Bet v I/Major latex protein domain-containing protein (At1g14940) in Arabidopsis thaliana

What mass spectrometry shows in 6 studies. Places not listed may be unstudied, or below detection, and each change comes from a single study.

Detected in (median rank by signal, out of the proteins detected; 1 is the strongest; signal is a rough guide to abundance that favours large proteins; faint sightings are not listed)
  seed [no. 27 of 1000 (1 study)]
  dry seed [no. 68 of 2800 (1 study)]
  seedling [no. 2600 of 5000 (3 studies, 1400 to 2700)]

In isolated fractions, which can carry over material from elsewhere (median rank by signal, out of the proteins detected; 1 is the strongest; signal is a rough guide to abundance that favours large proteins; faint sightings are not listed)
  hypocotyl, cytosol [no. 420 of 1700 (1 study)]

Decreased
  dry seeds of Arabidopsis thaliana; YFP-AFP2 overexpression vs dwa1 dwa2 double mutant, both in dwa1 dwa2 background: 2× (n=3)
  whole seedlings of Arabidopsis thaliana Col-0 grown 3 days in the dark; 72 h white light vs 0 h (etiolated): 2.2× (n=3)
  whole seedlings of Arabidopsis thaliana Col-0 grown 3 days in the dark; 96 h white light vs 0 h (etiolated): 2.7× (n=3)